## UNC-45-miniTurbo proximity labelling versus a no-ligase control in Caenorhabditis elegans body wall muscle

UNC-45 is a chaperone that helps fold the head of muscle myosin. Young adult worms expressing UNC-45 fused to the biotin ligase miniTurbo in body wall muscle were compared with worms expressing a FLAG-tagged UNC-45 with no ligase. Proteins biotinylated near the fusion were captured from whole-worm lysates on streptavidin beads. The control shows what binds the beads through natural biotinylation or non-specific sticking.

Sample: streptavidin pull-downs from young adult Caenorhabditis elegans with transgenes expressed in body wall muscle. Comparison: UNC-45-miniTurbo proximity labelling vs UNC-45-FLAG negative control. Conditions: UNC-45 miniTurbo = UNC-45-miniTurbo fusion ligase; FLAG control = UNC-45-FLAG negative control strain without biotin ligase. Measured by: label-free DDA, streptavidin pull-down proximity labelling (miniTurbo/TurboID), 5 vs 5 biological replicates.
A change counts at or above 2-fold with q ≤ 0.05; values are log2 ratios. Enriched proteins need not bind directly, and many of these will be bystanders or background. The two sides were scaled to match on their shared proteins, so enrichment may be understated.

Of 1798 proteins compared, 138 were enriched.

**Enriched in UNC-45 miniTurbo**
  WBGene00016415 (AMP deaminase) [C34F11.3d]: +6.3, 5/5 agree
  WBGene00002263 [K08H10.1s]: +5.2, 5/5 agree
  gsnl-1 (Gelsolin-like protein 1) [Q21253]: +5.1, 5/5 agree
  deb-1 (Vinculin) [P19826]: +4.7, 5/5 agree
  WBGene00020808 [T25F10.6a]: +3.9, 5/5 agree
  unc-87 (Protein unc-87) [P37806]: +3.2, 5/5 agree
  WBGene00020719 [T23B12.4]: +3.2, 5/5 agree
  mlc-5 (Myosin-2 essential light chain) [Q9XVI9]: +2.4, 5/5 agree
  hsp-16.41 (Heat shock protein Hsp-16.41) [P06581]: +2.2, 5/5 agree
  hsp-16.1 (Heat shock protein Hsp-16.1/Hsp-16.11) [P34696]: +2.0, 5/5 agree
  hsp-16.48 (Heat shock protein Hsp-16.48/Hsp-16.49) [P02513]: +2.0, 5/5 agree
  WBGene00009259 [F29G6.3a]: +1.9, 5/5 agree
  mlc-3 (Myosin, essential light chain) [P53014]: +1.9, 5/5 agree
  unc-54 (Myosin-4) [P02566]: +1.9, 5/5 agree
  myo-3 (Myosin-3) [P12844]: +1.9, 5/5 agree
  hsp-16.2 (Heat shock protein hsp-16.2) [P06582]: +1.8, 5/5 agree
  WBGene00006587 [F53A9.10]: +1.7, 5/5 agree
  WBGene00010405 (Tr-type G domain-containing protein) [H19N07.1a]: +1.6, 5/5 agree
  WBGene00012326 (Glutamine amidotransferase type-2 domain-containing protein) [W07E11.1b]: +1.6, 5/5 agree
  WBGene00003375 (LIM zinc-binding domain-containing protein) [T04C9.4b]: +1.6, 5/5 agree
  cpna-1 (Copine family protein 1) [H2KYS8]: +1.5, 5/5 agree
  lev-11 (Tropomyosin isoforms a/b/d/f) [Q22866]: +1.5, 5/5 agree
  WBGene00003777 [F20G4.3]: +1.3, 5/5 agree
  ola-1 (Obg-like ATPase 1) [P91917]: +1.2, 5/5 agree
  mlc-1 (Myosin regulatory light chain 1) [P19625]: +1.2, 5/5 agree
  WBGene00002080 (Exportin-T) [C49H3.10b]: +1.2, 5/5 agree
  act-4 (Actin-4) [P10986]: +1.2, 5/5 agree
  WBGene00003776 [F52B10.1b]: +1.1, 5/5 agree
  act-1/act-3 (Actin-1) [P0DM41]: +1.1, 5/5 agree
  WBGene00018522 [F46H5.7c]: +1.1, 5/5 agree

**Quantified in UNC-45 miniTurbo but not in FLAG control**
  hpo-8 (Very-long-chain (3R)-3-hydroxyacyl-CoA dehydratase hpo-8) [O17040]: 4/5 replicates
  nubp-1 (Cytosolic Fe-S cluster assembly factor NUBP1 homolog) [Q93459]: 4/5 replicates
  WBGene00021943 (SHSP domain-containing protein) [Y55F3BR.6b]: 5/5 replicates
  WBGene00013289 (LIM zinc-binding domain-containing protein) [Y57G11A.1b]: 5/5 replicates
  aak-2 (5'-AMP-activated protein kinase catalytic subunit alpha-2) [Q95ZQ4]: 4/5 replicates
  WBGene00013601 [Y87G2A.13]: 5/5 replicates
  madd-3 (Probable dual specificity protein kinase madd-3) [G5EDB2]: 5/5 replicates
  tni-1 (Troponin I 1) [Q20334]: 5/5 replicates
  nhl-1 (RING finger protein nhl-1) [Q03601]: 5/5 replicates
  cpna-2 (Copine family protein 2) [Q09221]: 5/5 replicates
  WBGene00010631 (WD_REPEATS_REGION domain-containing protein) [K07C5.8a]: 4/5 replicates
  F42H10.3 (LIM and SH3 domain protein F42H10.3) [P34416]: 5/5 replicates
  F45G2.8 (Mitochondrial import inner membrane translocase subunit tim-16) [O62250]: 5/5 replicates
  WBGene00001745 [R06A10.2a]: 4/5 replicates
  WBGene00002978 [Y105E8B.1k]: 5/5 replicates
  WBGene00011736 [T12D8.9a]: 5/5 replicates
  WBGene00003826 (NOT2_3_5 domain-containing protein) [Y56A3A.1a]: 4/5 replicates
  WBGene00013213 (NFACT-R_1 domain-containing protein) [Y54G11A.2]: 5/5 replicates
  mmaa-1 (Methylmalonic aciduria type A homolog, mitochondrial) [Q22111]: 5/5 replicates
  WBGene00018221 [F40A3.6]: 5/5 replicates
  unc-57 (Endophilin-A homolog) [B1V8A0]: 5/5 replicates
  WBGene00019515 (Putative UDP-glucuronosyltransferase ugt-19) [K08B4.3]: 4/5 replicates
  WBGene00022774 [ZK616.4]: 5/5 replicates
  tps-1 (Alpha,alpha-trehalose-phosphate synthase [UDP-forming] 1) [Q7YZT6]: 5/5 replicates
  mtr-4 (mRNA transport homolog 4) [Q23223]: 4/5 replicates
  WBGene00001491 (FERM domain-containing protein) [C24A11.8c]: 4/5 replicates
  WBGene00015074 (N-acetyltransferase domain-containing protein) [B0238.10]: 5/5 replicates
  snr-7 (Probable small nuclear ribonucleoprotein G) [Q9N4G9]: 4/5 replicates
  rpb-10 (DNA-directed RNA polymerases I, II, and III subunit RPABC5) [Q9GR61]: 5/5 replicates
  swsn-4 (SWI/SNF chromatin remodeling complex core catalytic subunit swsn-4) [G5EF53]: 5/5 replicates
  WBGene00018046 (Coiled-coil_56 domain-containing protein) [F35D11.5]: 4/5 replicates
  WBGene00002076 (Importin N-terminal domain-containing protein) [R06A4.4a]: 5/5 replicates
  rpb-8 (Probable DNA-directed RNA polymerases I, II, and III subunit RPABC3) [Q19826]: 5/5 replicates
  sgk-1 (Serine/threonine-protein kinase sgk-1) [Q2PJ68]: 4/5 replicates
  WBGene00002228 (Kinesin motor domain-containing protein) [C06G3.2]: 4/5 replicates
  rod-1 (Kinetochore-associated protein rod-1) [Q20849]: 4/5 replicates
  WBGene00009052 [F22D6.6]: 5/5 replicates
  R144.12 (Uncharacterized protein R144.12) [Q629J5]: 5/5 replicates
  WBGene00016124 [C26B2.1]: 5/5 replicates
  pfd-2 (Prefoldin subunit 2) [Q9N5M2]: 5/5 replicates
  sptl-2 (Serine palmitoyltransferase 2) [Q20375]: 5/5 replicates
  WBGene00003155 (MCM domain-containing protein) [C25D7.6]: 4/5 replicates
  WBGene00019064 [F58G4.1]: 5/5 replicates
  F46F11.1 (Inositol hexakisphosphate and diphosphoinositol-pentakisphosphate kinase) [P91309]: 5/5 replicates
  WBGene00017300 (DNA-directed RNA polymerase subunit beta) [F09F7.3]: 5/5 replicates
  let-60 (Ras protein let-60) [P22981]: 4/5 replicates
  WBGene00002041 (Myosin motor domain-containing protein) [Y66H1A.6a]: 5/5 replicates
  WBGene00019199 [H14E04.2a]: 4/5 replicates
  WBGene00007001 (Tr-type G domain-containing protein) [C43E11.4]: 4/5 replicates
  WBGene00018151 (Acyl carrier protein) [F37C12.3]: 5/5 replicates
  WBGene00005002 (Saposin B-type domain-containing protein) [C54G6.5]: 4/5 replicates
  WBGene00016716 (long-chain-fatty-acid-CoA ligase) [C46F4.2a]: 5/5 replicates
  WBGene00003825 (NOT2_3_5 domain-containing protein) [B0286.4c]: 4/5 replicates
  WBGene00021004 (PSP domain-containing protein) [W03F9.10]: 5/5 replicates
  WBGene00016139 [C26E6.3]: 5/5 replicates
  WBGene00000121 (FoP_duplication domain-containing protein) [F23B2.6]: 5/5 replicates
  WBGene00009784 (WD_REPEATS_REGION domain-containing protein) [F46C5.9]: 5/5 replicates
  dcr-1 (Endoribonuclease dcr-1) [P34529]: 5/5 replicates
  WBGene00001647 (Glucosamine 6-phosphate N-acetyltransferase) [T23G11.2]: 4/5 replicates
  WBGene00008385 [D1081.7]: 5/5 replicates
  F59B2.3 (N-acetylglucosamine-6-phosphate deacetylase) [P34480]: 5/5 replicates
  Y39A1A.21 (ATP synthase subunit C lysine N-methyltransferase) [Q9XX11]: 5/5 replicates
  R12E2.11 (Orotate phosphoribosyltransferase) [O61790]: 4/5 replicates
  spk-1 (Serine/threonine-protein kinase spk-1) [Q03563]: 4/5 replicates
  arl-1 (ADP-ribosylation factor-like protein 1) [Q20758]: 4/5 replicates
  F37A4.1 (Uncharacterized protein F37A4.1) [P41879]: 5/5 replicates
  ZK370.4 (Patatin-like phospholipase domain-containing protein ZK370.4) [Q02331]: 5/5 replicates
  faah-4 (Monoglyceride lipase faah-4) [Q9U217]: 4/5 replicates
  otub-1 (Ubiquitin thioesterase otubain-like) [Q9XVR6]: 4/5 replicates
  WBGene00018823 [F54E2.1]: 4/5 replicates
  efk-1 (Eukaryotic elongation factor 2 kinase) [O01991]: 4/5 replicates
  WBGene00020190 (Guanylate kinase-like domain-containing protein) [T03F1.8b]: 5/5 replicates
  WBGene00003258 [Y54E10A.2]: 5/5 replicates
  ufd-3 (Ubiquitin fusion degradation protein 3 homolog) [G5EES6]: 4/5 replicates
  henn-1 (Small RNA 2'-O-methyltransferase) [P34283]: 4/5 replicates
  sec-6 (Exocyst complex component 3) [Q19262]: 5/5 replicates
  WBGene00016015 (DUF1768 domain-containing protein) [C23G10.8]: 5/5 replicates
  WBGene00022059 (Phosphorylase b kinase regulatory subunit) [Y67D8A.2a]: 5/5 replicates
  WBGene00003407 [F57C12.5e]: 5/5 replicates
  mix-1 (Mitotic chromosome and X-chromosome-associated protein mix-1) [Q09591]: 4/5 replicates
  WBGene00021829 [Y54E10A.7]: 4/5 replicates
  WBGene00019767 (RPA_C domain-containing protein) [M04F3.1]: 4/5 replicates
  WBGene00003410 [F21G4.2]: 4/5 replicates
  msi-1 (RNA-binding protein Musashi homolog 1) [G5EFS2]: 4/5 replicates
  smc-3 (Structural maintenance of chromosomes protein 3) [B2FDA8]: 5/5 replicates
  WBGene00010776 [K11E4.4a]: 4/5 replicates
  hil-4 (Histone H1.4) [O17536]: 4/5 replicates
  WBGene00004927 (PX domain-containing protein) [C05D9.1]: 5/5 replicates
  C14B9.8 (Probable phosphorylase b kinase regulatory subunit alpha) [P34335]: 4/5 replicates
  WBGene00014176 (DUF155 domain-containing protein) [ZK1010.2]: 4/5 replicates
  emb-30 (Abnormal embryogenesis protein 30) [P34441]: 4/5 replicates
  WBGene00011489 [T05F1.2]: 5/5 replicates
  C37H5.5 (Nucleolar complex protein 3 homolog) [P91136]: 4/5 replicates
  WBGene00022751 [ZK484.5]: 4/5 replicates
  tap-1 (TGF-beta-activated kinase 1 and MAP3K7-binding protein 1) [G5EEM6]: 5/5 replicates
  WBGene00022361 (DUF2428 domain-containing protein) [Y92H12A.5a]: 5/5 replicates
  ran-4 (Probable nuclear transport factor 2) [Q21735]: 4/5 replicates
  WBGene00011917 [T22C1.6]: 5/5 replicates
  txdc-9 (Thioredoxin domain-containing protein 9) [Q11183]: 4/5 replicates
  cul-3 (Cullin-3) [Q17391]: 4/5 replicates
  WBGene00001215 (BRO1 domain-containing protein) [Y53H1C.2c]: 5/5 replicates
  WBGene00022087 [Y69A2AR.16a]: 5/5 replicates
  WBGene00007480 (ANK_REP_REGION domain-containing protein) [C09F9.3a]: 4/5 replicates
  WBGene00008990 [F20G4.1]: 5/5 replicates
  B0464.6 (Uncharacterized protein B0464.6) [Q03564]: 4/5 replicates
  aos-1 (SUMO-activating enzyme subunit aos-1) [Q17820]: 4/5 replicates
  let-413 (Protein Scribble homolog let-413) [O61967]: 5/5 replicates
  WBGene00006839 [F09B9.2a]: 4/5 replicates

Because the control carries no ligase, the enriched set includes general muscle cytoplasmic proteins as well as true UNC-45 neighbours. Examples are AMP deaminase, the actin-binding proteins gelsolin-like GSNL-1, vinculin DEB-1 and UNC-87, and tropomyosin LEV-11. The myosin heavy chains UNC-54 and MYO-3, the light chains MLC-3 and MLC-5, and small heat shock proteins of the HSP-16 family are also raised, and the TRIM ubiquitin ligase NHL-1 was detected only in the ligase strain.